# Danio rerio fam136a, Protein FAM136A

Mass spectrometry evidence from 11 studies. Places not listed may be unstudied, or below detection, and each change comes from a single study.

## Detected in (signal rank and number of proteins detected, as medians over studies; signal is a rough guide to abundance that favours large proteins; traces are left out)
- brain; #150 of 800 (1 study)
- PAC2 cells; #440 of 6400 (1 study)
- retina; #210 of 1300 (1 study)
- endothelial cells; #470 of 2000 (1 study)
- embryo; #760 of 3800 (1 study)
- heart; #650 of 1200 (1 study)
- larval trunk; #1500 of 5700 (1 study)
- ventricle; #1600 of 5000 (1 study)
- atrium; #1600 of 5300 (1 study)
- liver; #1800 of 5200 (1 study)
- larva; #2500 of 6000 (1 study)
- sperm; #2600 of 4700 (1 study)

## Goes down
- day 28 (late stationary phase) vs day 4 (early exponential phase) [zebrafish PAC2 embryonic cell line cultured cells]: 1.8× (n=3)
- day 18 (early stationary phase) vs day 7 (mid-exponential phase) [zebrafish PAC2 embryonic cell line cultured cells]: 1.5× (n=3)